== Proteome of rrp6 deletion versus wild-type Saccharomyces cerevisiae in naive glucose-grown cells ==

This page compares whole-cell proteomes of yeast lacking RRP6 with wild-type cells of the same BY4741 background. Both were grown in rich glucose medium without prior galactose exposure. Rrp6 is the nuclear 3'-to-5' exonuclease of the RNA exosome, which processes stable RNAs and degrades aberrant and cryptic transcripts. It works with cofactors such as Rrp47 (LRP1) and with the Nrd1-Nab3-Sen1 termination pathway.

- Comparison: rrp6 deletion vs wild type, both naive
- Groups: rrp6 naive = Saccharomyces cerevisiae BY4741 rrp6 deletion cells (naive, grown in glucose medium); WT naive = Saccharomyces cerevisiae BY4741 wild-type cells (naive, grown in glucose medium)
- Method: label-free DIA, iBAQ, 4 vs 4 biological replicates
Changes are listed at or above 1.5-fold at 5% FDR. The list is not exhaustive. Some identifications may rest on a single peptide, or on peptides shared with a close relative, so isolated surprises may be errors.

Of 4237 proteins tested, 78 were higher and 106 lower in “rrp6 naive” than in “WT naive”.

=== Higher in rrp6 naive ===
- SNO1 Pyridoxal 5'-phosphate synthase subunit SNO1; 130x, 4/4 agree
- COX2 Cytochrome c oxidase subunit 2; 6x, 4/4 agree
- AAD16 Putative aryl-alcohol dehydrogenase AAD16; 5.9x, 4/4 agree
- DIA1 Protein DIA1; 5.9x, 4/4 agree
- VAR1 Small ribosomal subunit protein uS3m; 5.4x, 4/4 agree
- CTP1 Tricarboxylate transport protein; 5.3x, 4/4 agree
- SNZ1 Pyridoxal 5'-phosphate synthase subunit SNZ1; 4.5x, 4/4 agree
- SDH6 Succinate dehydrogenase assembly factor 1, mitochondrial; 4.4x, 4/4 agree
- GSC2 1,3-beta-glucan synthase component GSC2; 3.4x, 4/4 agree
- ARG3 Ornithine carbamoyltransferase; 2.8x, 4/4 agree
- SSN3 Meiotic mRNA stability protein kinase SSN3; 2.8x, 4/4 agree
- BMT2 25S rRNA (adenine(2142)-N(1))-methyltransferase; 2.7x, 4/4 agree
- NAB2 Nuclear polyadenylated RNA-binding protein NAB2; 2.7x, 4/4 agree
- YCL049C Uncharacterized protein YCL049C; 2.7x, 4/4 agree
- MRS3 Mitochondrial RNA-splicing protein MRS3; 2.6x, 4/4 agree
- NRD1 Protein NRD1; 2.6x, 4/4 agree
- YPL245W Uncharacterized protein YPL245W; 2.6x, 4/4 agree
- EXO5 Exonuclease V, mitochondrial; 2.5x, 4/4 agree
- YPS1 Aspartic proteinase 3; 2.4x, 4/4 agree
- TAD2 tRNA-specific adenosine deaminase subunit TAD2; 2.3x, 4/4 agree
- CRG1 Probable S-adenosylmethionine-dependent methyltransferase CRG1; 2.2x, 4/4 agree
- OAC1 Mitochondrial oxaloacetate transport protein; 2.1x, 4/4 agree
- YMC1 Mitochondrial glycine transporter YMC1; 2.1x, 4/4 agree
- YHM2 Citrate/oxoglutarate carrier protein; 2.1x, 4/4 agree
- GCV1 Aminomethyltransferase, mitochondrial; 2x, 4/4 agree
- AFI1 ARF3-interacting protein 1; 2x, 4/4 agree
- YGL117W Uncharacterized protein YGL117W; 2x, 4/4 agree
- GPH1 Glycogen phosphorylase; 1.9x, 4/4 agree
- HMX1 Heme-binding protein HMX1; 1.9x, 4/4 agree
- AIR2 Protein AIR2; 1.8x, 4/4 agree
- UFD4 Ubiquitin fusion degradation protein 4; 1.8x, 4/4 agree
- ISU2 Iron sulfur cluster assembly protein 2, mitochondrial; 1.8x, 4/4 agree
- ZRT1 Zinc-regulated transporter 1; 1.8x, 4/4 agree
- COQ10 Coenzyme Q-binding protein COQ10, mitochondrial; 1.8x, 4/4 agree
- YMR087W Probable ADP-ribose 1''-phosphate phosphatase YML087W; 1.7x, 4/4 agree
- BIG1 Protein BIG1; 1.7x, 4/4 agree
- QDR2 Quinidine resistance protein 2; 1.7x, 4/4 agree
- CUE2 Endonuclease CUE2; 1.7x, 4/4 agree
- SRX1 Sulfiredoxin; 1.7x, 4/4 agree
- RSM28 Small ribosomal subunit protein mS46; 1.7x, 4/4 agree
- GUT2 Glycerol-3-phosphate dehydrogenase, mitochondrial; 1.7x, 4/4 agree
- GCV2 Glycine dehydrogenase (decarboxylating), mitochondrial; 1.7x, 4/4 agree
- ATP17 ATP synthase subunit f, mitochondrial; 1.7x, 4/4 agree
- SLX8 E3 ubiquitin-protein ligase complex SLX5-SLX8 subunit SLX8; 1.7x, 4/4 agree
- ATG1 Serine/threonine-protein kinase ATG1; 1.7x, 4/4 agree
- MCT1 Malonyl CoA-acyl carrier protein transacylase, mitochondrial; 1.7x, 4/4 agree
- PLB1 Lysophospholipase 1; 1.7x, 4/4 agree
- LYS1 Saccharopine dehydrogenase [NAD(+), L-lysine-forming]; 1.7x, 4/4 agree
- YNR034W-A Uncharacterized protein YNR034W-A; 1.7x, 4/4 agree
- COQ9 Ubiquinone biosynthesis protein COQ9, mitochondrial; 1.6x, 4/4 agree
- MNN4 Mannosyltransferase regulator 4; 1.6x, 4/4 agree
- SNA2 Protein SNA2; 1.6x, 4/4 agree
- AAC3 ADP,ATP carrier protein 3; 1.6x, 4/4 agree
- YOL075C Uncharacterized ABC transporter ATP-binding protein/permease YOL075C; 1.6x, 4/4 agree
- RHO2 GTP-binding protein RHO2; 1.6x, 4/4 agree
- YMR074C Uncharacterized protein YMR074C; 1.6x, 4/4 agree
- MSS51 Protein MSS51, mitochondrial; 1.6x, 4/4 agree
- ATF2 Alcohol O-acetyltransferase 2; 1.6x, 4/4 agree
- RAD6 Ubiquitin-conjugating enzyme E2 2; 1.6x, 4/4 agree
- PET10 Protein PET10; 1.6x, 4/4 agree
- URA8 CTP synthase 2; 1.6x, 4/4 agree
- MTC3 Maintenance of telomere capping protein 3, mitochondrial; 1.6x, 4/4 agree
- MMT1 Mitochondrial metal transporter 1; 1.6x, 4/4 agree
- GDH2 NAD-specific glutamate dehydrogenase; 1.6x, 4/4 agree
- MRX9 MIOREX complex component 9; 1.6x, 4/4 agree
- CMK2 Calcium/calmodulin-dependent protein kinase II; 1.6x, 4/4 agree
- RSM27 Small ribosomal subunit protein mS33; 1.6x, 4/4 agree
- MTD1 Methylenetetrahydrofolate dehydrogenase [NAD(+)]; 1.6x, 4/4 agree
- ATP20 ATP synthase subunit g, mitochondrial; 1.6x, 4/4 agree
- YML108W Uncharacterized protein YML108W; 1.6x, 4/4 agree
- SYF2 Pre-mRNA-splicing factor SYF2; 1.6x, 4/4 agree
- MRPL31 Large ribosomal subunit protein mL60; 1.5x, 4/4 agree
- ARG82 Inositol polyphosphate multikinase; 1.5x, 4/4 agree
- UBC12 NEDD8-conjugating enzyme UBC12; 1.5x, 4/4 agree
- IMO32 Probable alcohol acetyltransferase; 1.5x, 4/4 agree
- PUN1 Protein PUN1; 1.5x, 4/4 agree
- PSH1 RING finger protein PSH1; 1.5x, 4/4 agree

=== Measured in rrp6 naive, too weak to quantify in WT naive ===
- COX1 Cytochrome c oxidase subunit 1; 4/4 replicates

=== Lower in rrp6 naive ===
- YNL040W Putative alanyl-tRNA editing protein alaX; 97x, 4/4 agree
- YHR202W Uncharacterized protein YHR202W; 14x, 3/3 agree
- GYP5 GTPase-activating protein GYP5; 12x, 4/4 agree
- RRP6 Exosome complex exonuclease RRP6; 11x, 4/4 agree
- GLC3 1,4-alpha-glucan-branching enzyme; 8x, 4/4 agree
- TFB6 General transcription and DNA repair factor IIH subunit TFB6; 5.1x, 4/4 agree
- PHO5 Repressible acid phosphatase; 4.8x, 4/4 agree
- PET309 Mitochondrial COX1 translation regulator PET309; 4.7x, 2/2 agree
- SOL4 6-phosphogluconolactonase 4; 4.7x, 4/4 agree
- SFT1 Protein transport protein SFT1; 4.5x, 4/4 agree
- PEX14 Peroxisomal membrane protein PEX14; 4.1x, 4/4 agree
- FMP40 Protein adenylyltransferase SelO, mitochondrial; 3.9x, 4/4 agree
- APE1 Vacuolar aminopeptidase 1; 3.8x, 4/4 agree
- TMT1 Trans-aconitate 3-methyltransferase; 3.6x, 4/4 agree
- MSN4 Zinc finger protein MSN4; 3.3x, 3/3 agree
- VAC17 vacuole-related protein 17; 2.9x, 4/4 agree
- NPY1 NAD-capped RNA hydrolase NPY1; 2.9x, 4/4 agree
- GRX4 Monothiol glutaredoxin-4; 2.9x, 4/4 agree
- BNA6 Nicotinate-nucleotide pyrophosphorylase [carboxylating]; 2.8x, 4/4 agree
- NCR1 NPC intracellular sterol transporter 1-related protein 1; 2.7x, 4/4 agree
- ECM4 Glutathione S-transferase omega-like 2; 2.7x, 4/4 agree
- HER1 HMG2-induced ER-remodeling protein 1; 2.7x, 4/4 agree
- LRP1 Exosome complex protein LRP1; 2.6x, 4/4 agree
- SPE1 Ornithine decarboxylase; 2.5x, 4/4 agree
- ACO1 Aconitate hydratase, mitochondrial; 2.5x, 4/4 agree
- EFM3 Protein-lysine N-methyltransferase EFM3; 2.4x, 4/4 agree
- XKS1 Xylulose kinase; 2.4x, 4/4 agree
- MSK1 Lysine--tRNA ligase, mitochondrial; 2.3x, 4/4 agree
- BRR1 Pre-mRNA-splicing factor BRR1; 2.3x, 3/3 agree
- YJR096W Uncharacterized oxidoreductase YJR096W; 2.2x, 4/4 agree
- ADR1 Regulatory protein ADR1; 2.2x, 4/4 agree
- IST3 U2 snRNP component IST3; 2.1x, 4/4 agree
- GPI14 GPI mannosyltransferase 1; 2.1x, 4/4 agree
- LOT5 Protein LOT5; 2x, 4/4 agree
- AMS1 Alpha-mannosidase; 2x, 4/4 agree
- ATH1 Periplasmic acid trehalase ATH1; 2x, 4/4 agree
- IMA1 Oligo-1,6-glucosidase IMA1; 2x, 4/4 agree
- DOT6 Transcriptional regulatory protein DOT6; 2x, 4/4 agree
- UPS1 Protein UPS1, mitochondrial; 1.9x, 4/4 agree
- JAC1 J-type co-chaperone JAC1, mitochondrial; 1.9x, 4/4 agree
- RTK1 Probable serine/threonine-protein kinase RTK1; 1.9x, 4/4 agree
- YNL134C Uncharacterized protein YNL134C; 1.9x, 4/4 agree
- SAY1 Steryl acetyl hydrolase 1; 1.9x, 4/4 agree
- MTG2 GTPase MTG2, mitochondrial; 1.9x, 4/4 agree
- RAD50 DNA repair protein RAD50; 1.9x, 4/4 agree
- ATG13 Autophagy-related protein 13; 1.9x, 4/4 agree
- BIR1 Chromosomal passenger complex protein BIR1; 1.9x, 4/4 agree
- GSY1 Glycogen [starch] synthase isoform 1; 1.8x, 4/4 agree
- ATG32 Autophagy-related protein 32; 1.8x, 4/4 agree
- GDB1 Glycogen debranching enzyme; 1.8x, 4/4 agree
- FRE7 Ferric/cupric reductase transmembrane component 7; 1.8x, 4/4 agree
- UBX3 UBX domain-containing protein 3; 1.8x, 4/4 agree
- TCO89 Target of rapamycin complex 1 subunit TCO89; 1.8x, 4/4 agree
- CUE5 Ubiquitin-binding protein CUE5; 1.8x, 4/4 agree
- HHO1 Histone H1; 1.7x, 4/4 agree
- MET4 Transcriptional activator of sulfur metabolism MET4; 1.7x, 4/4 agree
- ADH2 Alcohol dehydrogenase 2; 1.7x, 4/4 agree
- PHM8 Phosphate metabolism protein 8; 1.7x, 4/4 agree
- TOS4 Protein TOS4; 1.7x, 4/4 agree
- MTO1 Mitochondrial translation optimization protein 1; 1.7x, 4/4 agree
- YBR062C Uncharacterized RING finger protein YBR062C; 1.7x, 4/4 agree
- POM33 Pore membrane protein of 33 kDa; 1.7x, 4/4 agree
- MCR1 NADH-cytochrome b5 reductase 2; 1.7x, 4/4 agree
- TMN2 Transmembrane 9 superfamily member 2; 1.7x, 4/4 agree
- PPN2 Zinc-dependent endopolyphosphatase; 1.7x, 4/4 agree
- ADI1 Acireductone dioxygenase; 1.7x, 4/4 agree
- MHP1 MAP-homologous protein 1; 1.7x, 4/4 agree
- DDR48 Stress protein DDR48; 1.6x, 4/4 agree
- YPL150W Putative serine/threonine-protein kinase YPL150W; 1.6x, 4/4 agree
- UGA1 4-aminobutyrate aminotransferase; 1.6x, 4/4 agree
- BDH1 (R,R)-butanediol dehydrogenase; 1.6x, 4/4 agree
- CYC1 Cytochrome c isoform 1; 1.6x, 4/4 agree
- DSC3 DSC E3 ubiquitin ligase complex subunit 3; 1.6x, 4/4 agree
- EMI2 Putative glucokinase-2; 1.6x, 4/4 agree
- CIP1 Cyclin-dependent kinase inhibitor CIP1; 1.6x, 4/4 agree
- YLR177W Uncharacterized protein YLR177W; 1.6x, 4/4 agree
- TPK1 cAMP-dependent protein kinase type 1; 1.6x, 4/4 agree
- GDS1 Protein GDS1; 1.6x, 4/4 agree
- POL4 DNA polymerase IV; 1.6x, 4/4 agree
- TES1 Peroxisomal acyl-coenzyme A thioester hydrolase 1; 1.6x, 4/4 agree
- ATG17 Autophagy-related protein 17; 1.6x, 4/4 agree
- IDH2 Isocitrate dehydrogenase [NAD] subunit 2, mitochondrial; 1.6x, 4/4 agree
- YDL073W UPF0592 protein YDL073W; 1.6x, 4/4 agree
- TSC10 3-ketodihydrosphingosine reductase TSC10; 1.6x, 4/4 agree
- RGC1 Regulator of the glycerol channel 1; 1.6x, 4/4 agree
- DIA4 Serine--tRNA ligase, mitochondrial; 1.6x, 4/4 agree
- YGP1 Protein YGP1; 1.6x, 4/4 agree
- ATE1 Arginyl-tRNA--protein transferase 1; 1.6x, 4/4 agree
- CIT2 Citrate synthase, peroxisomal; 1.6x, 4/4 agree
- RPL7B Large ribosomal subunit protein uL30B; 1.6x, 4/4 agree
- GAD1 Glutamate decarboxylase; 1.6x, 4/4 agree
- TMA17 Translation machinery-associated protein 17; 1.6x, 4/4 agree
- STF2 ATPase-stabilizing factor 15 kDa protein; 1.5x, 4/4 agree
- APE2 Aminopeptidase 2, mitochondrial; 1.5x, 4/4 agree
- YOR111W dTTP/UTP pyrophosphatase; 1.5x, 4/4 agree
- PHO3 Constitutive acid phosphatase; 1.5x, 4/4 agree
- CIN2 Tubulin-specific chaperone C; 1.5x, 4/4 agree
- HLR1 Protein HLR1; 1.5x, 4/4 agree
- MNP1 Large ribosomal subunit protein bL12m; 1.5x, 4/4 agree
- RPS14B Small ribosomal subunit protein uS11B; 1.5x, 4/4 agree
- YPR114W Uncharacterized TLC domain-containing protein YPR114W; 1.5x, 4/4 agree
- GAS3 Probable 1,3-beta-glucanosyltransferase GAS3; 1.5x, 4/4 agree
- GRE2 NADPH-dependent methylglyoxal reductase GRE2; 1.5x, 4/4 agree
- ATG31 Autophagy-related protein 31; 1.5x, 4/4 agree
- SCS7 Ceramide very long chain fatty acid hydroxylase SCS7; 1.5x, 4/4 agree
- PHO12 Acid phosphatase PHO12; 1.5x, 4/4 agree

Besides Rrp6 itself, its partner Rrp47 (LRP1) is lower, which fits its known instability without Rrp6. The RNA-binding proteins NRD1 and NAB2 are higher, consistent with weakened exosome-dependent control of their own transcripts. The deletion strain was built separately from the wild type, so some changes, such as the higher mitochondrially encoded COX1, COX2 and VAR1, may reflect strain background rather than loss of RRP6.